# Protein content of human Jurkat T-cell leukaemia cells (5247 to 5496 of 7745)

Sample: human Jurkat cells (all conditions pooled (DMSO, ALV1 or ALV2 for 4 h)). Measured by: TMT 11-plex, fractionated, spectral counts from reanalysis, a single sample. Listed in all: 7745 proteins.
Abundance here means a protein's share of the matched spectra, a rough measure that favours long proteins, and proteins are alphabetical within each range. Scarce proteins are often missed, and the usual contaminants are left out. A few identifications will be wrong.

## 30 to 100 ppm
gene	protein_name
AAGAB	Alpha- and gamma-adaptin-binding protein p34
ABCB6	ATP-binding cassette sub-family B member 6
ABITRAM	Protein Abitram
ACOT8	Acyl-coenzyme A thioesterase 8
ACTMAP	Actin maturation protease
ADCY7	Adenylate cyclase type 7
AFAP1	Actin filament-associated protein 1
AGO3	Protein argonaute-3
ALKBH8	tRNA (carboxymethyluridine(34)-5-O)-methyltransferase ALKBH8
ANKIB1	Ankyrin repeat and IBR domain-containing protein 1
ANKRD16	Ankyrin repeat domain-containing protein 16
AP5M1	AP-5 complex subunit mu-1
ARPC5L	Actin-related protein 2/3 complex subunit 5-like protein
ARPP19	cAMP-regulated phosphoprotein 19
B3GNTL1	Queuosine-tRNA galactosyltransferase
BCL2L12	Bcl-2-like protein 12
BPNT2	Golgi-resident adenosine 3',5'-bisphosphate 3'-phosphatase
C12orf57	Protein C10
C1orf50	Uncharacterized protein C1orf50
C2orf69	Mitochondrial protein C2orf69
C5orf22	UPF0489 protein C5orf22
C9orf40	Uncharacterized protein C9orf40
CARD8	Caspase recruitment domain-containing protein 8
CCDC117	Coiled-coil domain-containing protein 117
CCDC90B	Coiled-coil domain-containing protein 90B, mitochondrial
CD46	Membrane cofactor protein
CDC25C	M-phase inducer phosphatase 3
CDCA5	Sororin
CENPM	Centromere protein M
CENPN	Centromere protein N
CENPO	Centromere protein O
CENPP	Centromere protein P
CENPS	Centromere protein S
CEP104	Centrosomal protein of 104 kDa
CHKA	Choline kinase alpha
CIAO2A	Cytosolic iron-sulfur assembly component 2A
CLYBL	Citramalyl-CoA lyase, mitochondrial
CMIP	C-Maf-inducing protein
CNNM4	Metal transporter CNNM4
COMMD1	COMM domain-containing protein 1
COQ8B	Atypical kinase COQ8B, mitochondrial
CPAP	Centrosomal P4.1-associated protein
CREB1	Cyclic AMP-responsive element-binding protein 1
CRTC3	CREB-regulated transcription coactivator 3
CRY1	Cryptochrome-1
CUL9	Cullin-9
CWC15	Spliceosome-associated protein CWC15 homolog
DAGLB	Diacylglycerol lipase-beta
DDA1	DET1- and DDB1-associated protein 1
DDX52	Probable ATP-dependent RNA helicase DDX52
DENND11	DENN domain-containing protein 11
DENND4B	DENN domain-containing protein 4B
DHRS1	Dehydrogenase/reductase SDR family member 1
DHRS11	Dehydrogenase/reductase SDR family member 11
DHTKD1	2-oxoadipate dehydrogenase complex component E1
DNAJB5	DnaJ homolog subfamily B member 5
DNAJC16	DnaJ homolog subfamily C member 16
DPH1	2-(3-amino-3-carboxypropyl)histidine synthase subunit 1
E2F3	Transcription factor E2F3
ECD	Protein ecdysoneless homolog
ELP5	Elongator complex protein 5
ERGIC2	Endoplasmic reticulum-Golgi intermediate compartment protein 2
ESCO1	N-acetyltransferase ESCO1
EXD2	Exonuclease 3'-5' domain-containing protein 2
F8A1	40-kDa huntingtin-associated protein
FAM118A	Protein FAM118A
FAM20B	Glycosaminoglycan xylosylkinase
FARP2	FERM, ARHGEF and pleckstrin domain-containing protein 2
FAU	Ubiquitin-like FUBI-ribosomal protein eS30 fusion protein
FBXL20	F-box/LRR-repeat protein 20
FBXO45	F-box/SPRY domain-containing protein 1
FBXO9	F-box only protein 9
FCF1	rRNA-processing protein FCF1 homolog
FHIP1B	FHF complex subunit HOOK-interacting protein 1B
FOXN3	Forkhead box protein N3
FTH1	Ferritin heavy chain
FTSJ1	tRNA (cytidine(32)/guanosine(34)-2'-O)-methyltransferase
FXN	Frataxin, mitochondrial
FZR1	Fizzy-related protein homolog
GATC	Glutamyl-tRNA(Gln) amidotransferase subunit C, mitochondrial
GCSH	Glycine cleavage system H protein, mitochondrial
GDAP1	Ganglioside-induced differentiation-associated protein 1
GGPS1	Geranylgeranyl pyrophosphate synthase
GLTP	Glycolipid transfer protein
GNB5	Guanine nucleotide-binding protein subunit beta-5
GOLM1	Golgi membrane protein 1
GPATCH11	G patch domain-containing protein 11
GRAMD1A	Protein Aster-A
GSTM2	Glutathione S-transferase Mu 2
HECA	Headcase protein homolog
HLA-E	HLA class I histocompatibility antigen, alpha chain E
HSPBAP1	HSPB1-associated protein 1
HYCC2	Hyccin 2
IGLL1	Immunoglobulin lambda-like polypeptide 1
IKBIP	Inhibitor of nuclear factor kappa-B kinase-interacting protein
INO80C	INO80 complex subunit C
INSR	Insulin receptor
ITGA6	Integrin alpha-6
KDM5B	Lysine-specific demethylase 5B
KLHL8	Kelch-like protein 8
KRIT1	Krev interaction trapped protein 1
LIX1L	LIX1-like protein
LMBRD2	G-protein coupled receptor-associated protein LMBRD2
LRP6	Low-density lipoprotein receptor-related protein 6
LRRC8C	Volume-regulated anion channel subunit LRRC8C
LYSMD2	LysM and putative peptidoglycan-binding domain-containing protein 2
MACO1	Macoilin
MAFK	Transcription factor MafK
MAP2K6	Dual specificity mitogen-activated protein kinase kinase 6
MAP3K11	Mitogen-activated protein kinase kinase kinase 11
MAP3K5	Mitogen-activated protein kinase kinase kinase 5
MARCHF5	E3 ubiquitin-protein ligase MARCHF5
MBD1	Methyl-CpG-binding domain protein 1
MBTD1	MBT domain-containing protein 1
MCM10	Protein MCM10 homolog
MCRIP1	Mapk-regulated corepressor-interacting protein 1
MEGF9	Multiple epidermal growth factor-like domains protein 9
METTL1	tRNA (guanine-N(7)-)-methyltransferase
METTL17	Ribosome assembly protein METTL17, mitochondrial
METTL22	Methyltransferase-like protein 22
MGAT4A	Alpha-1,3-mannosyl-glycoprotein 4-beta-N-acetylglucosaminyltransferase A
MIER2	Mesoderm induction early response protein 2
MIF4GD	MIF4G domain-containing protein
MOB2	MOB kinase activator 2
MORF4L2	Mortality factor 4-like protein 2
MPLKIP	M-phase-specific PLK1-interacting protein
MPZL1	Myelin protein zero-like protein 1
MRPL2	Large ribosomal subunit protein uL2m
MRPL22	Large ribosomal subunit protein uL22m
MRPL58	Large ribosomal subunit protein mL62
MRPS21	Small ribosomal subunit protein bS21m
MRPS6	Small ribosomal subunit protein bS6m
MTMR10	Myotubularin-related protein 10
MTMR4	Phosphatidylinositol-3,5-bisphosphate 3-phosphatase MTMR4
MTMR9	Myotubularin-related protein 9
MUS81	Structure-specific endonuclease subunit MUS81
NAPRT	Nicotinate phosphoribosyltransferase
NCKAP1	Nck-associated protein 1
NEU1	Sialidase-1
NFAT5	Nuclear factor of activated T-cells 5
NFKBIB	NF-kappa-B inhibitor beta
NFKBIE	NF-kappa-B inhibitor epsilon
NOPCHAP1	NOP protein chaperone 1
NRF1	Nuclear respiratory factor 1
NSUN4	5-cytosine rRNA methyltransferase NSUN4
NT5C	5'(3')-deoxyribonucleotidase, cytosolic type
NUBP1	Cytosolic Fe-S cluster assembly factor NUBP1
NUCB1	Nucleobindin-1
NUDT18	8-oxo-dGDP phosphatase NUDT18
NUDT3	Diphosphoinositol polyphosphate phosphohydrolase 1
NXN	Nucleoredoxin
OCRL	Inositol polyphosphate 5-phosphatase OCRL
ODC1	Ornithine decarboxylase
OIP5	Protein Mis18-beta
OSBPL7	Oxysterol-binding protein-related protein 7
OXSM	3-oxoacyl-[acyl-carrier-protein] synthase, mitochondrial
PCGF1	Polycomb group RING finger protein 1
PEX16	Peroxisomal membrane protein PEX16
PHF1	PHD finger protein 1
PHF23	PHD finger protein 23
PITPNM2	Membrane-associated phosphatidylinositol transfer protein 2
PLEKHO1	Pleckstrin homology domain-containing family O member 1
PPP1R13B	Apoptosis-stimulating of p53 protein 1
PPP2R3B	Serine/threonine-protein phosphatase 2A regulatory subunit B'' subunit beta
PPP2R3C	Serine/threonine-protein phosphatase 2A regulatory subunit B'' subunit gamma
PPP3CC	Serine/threonine-protein phosphatase 2B catalytic subunit gamma isoform
PROSER1	Proline and serine-rich protein 1
PTGR3	Prostaglandin reductase 3
PTPN22	Tyrosine-protein phosphatase non-receptor type 22
PTPRE	Receptor-type tyrosine-protein phosphatase epsilon
PYGO2	Pygopus homolog 2
RAB11FIP5	Rab11 family-interacting protein 5
RAB12	Ras-related protein Rab-12
RAB8B	Ras-related protein Rab-8B
RAD51C	DNA repair protein RAD51 homolog 3
RARS2	Probable arginine--tRNA ligase, mitochondrial
RASSF5	Ras association domain-containing protein 5
RAVER2	Ribonucleoprotein PTB-binding 2
RBM23	Probable RNA-binding protein 23
RFXAP	Regulatory factor X-associated protein
RIC8B	Chaperone Ric-8B
RNASET2	Ribonuclease T2
RNF181	E3 ubiquitin-protein ligase RNF181
RP2	Protein XRP2
SCAMP2	Secretory carrier-associated membrane protein 2
SCYL3	Protein-associating with the carboxyl-terminal domain of ezrin
SEC11A	Signal peptidase complex catalytic subunit SEC11A
SELENOH	Selenoprotein H
SESN2	Sestrin-2
SETD5	Histone-lysine N-methyltransferase SETD5
SFXN3	Sideroflexin-3
SIK2	Serine/threonine-protein kinase SIK2
SINHCAF	SIN3-HDAC complex-associated factor
SIRPG	Signal-regulatory protein gamma
SLA	Src-like-adapter
SLC29A1	Equilibrative nucleoside transporter 1
SLC35E1	Solute carrier family 35 member E1
SLC9A1	Sodium/hydrogen exchanger 1
SLC9A6	Sodium/hydrogen exchanger 6
SNAPC3	snRNA-activating protein complex subunit 3
SNTB1	Beta-1-syntrophin
SNX18	Sorting nexin-18
SOS2	Son of sevenless homolog 2
SPAG1	Sperm-associated antigen 1
SPR	Sepiapterin reductase
SPRTN	DNA-dependent metalloprotease SPRTN
SRF	Serum response factor
SSBP3	Single-stranded DNA-binding protein 3
STN1	CST complex subunit STN1
STXBP4	Syntaxin-binding protein 4
SUPT7L	STAGA complex 65 subunit gamma
SUV39H2	Histone-lysine N-methyltransferase SUV39H2
SZT2	KICSTOR complex protein SZT2
TBCK	TBC domain-containing protein kinase-like protein
TBL1X	F-box-like/WD repeat-containing protein TBL1X
TDG	G/T mismatch-specific thymine DNA glycosylase
TFCP2	Alpha-globin transcription factor CP2
THEM6	Protein THEM6
TLK1	Serine/threonine-protein kinase tousled-like 1
TM7SF3	Transmembrane 7 superfamily member 3
TRADD	Tumor necrosis factor receptor type 1-associated DEATH domain protein
TRAF7	E3 ubiquitin-protein ligase TRAF7
TREX1	Three-prime repair exonuclease 1
TRIM35	E3 ubiquitin-protein ligase TRIM35
TRIM46	Tripartite motif-containing protein 46
TRIOBP	TRIO and F-actin-binding protein
TRMT12	tRNA wybutosine-synthesizing protein 2 homolog
TRNAU1AP	tRNA selenocysteine 1-associated protein 1
TRPM7	Transient receptor potential cation channel subfamily M member 7
TSSC4	U5 small nuclear ribonucleoprotein TSSC4
TTL	Tubulin--tyrosine ligase
TULP3	Tubby-related protein 3
TWNK	Twinkle mtDNA helicase
TYW3	tRNA wybutosine-synthesizing protein 3 homolog
UFC1	Ubiquitin-fold modifier-conjugating enzyme 1
UTP3	Something about silencing protein 10
VEZF1	Vascular endothelial zinc finger 1
WASHC2A	WASH complex subunit 2A
WDR45	WD repeat domain phosphoinositide-interacting protein 4
WWP2	NEDD4-like E3 ubiquitin-protein ligase WWP2
ZBTB7A	Zinc finger and BTB domain-containing protein 7A
ZC3H12A	Endoribonuclease ZC3H12A
ZNF22	Zinc finger protein 22
ZNF511	Zinc finger protein 511
ZNF706	Zinc finger protein 706
ZNF787	Zinc finger protein 787
ZNRF2	E3 ubiquitin-protein ligase ZNRF2
ZRSR2	U2 small nuclear ribonucleoprotein auxiliary factor 35 kDa subunit-related protein 2
ZWINT	Outer kinetochore KNL1 complex subunit ZWINT
ZXDC	Zinc finger protein ZXDC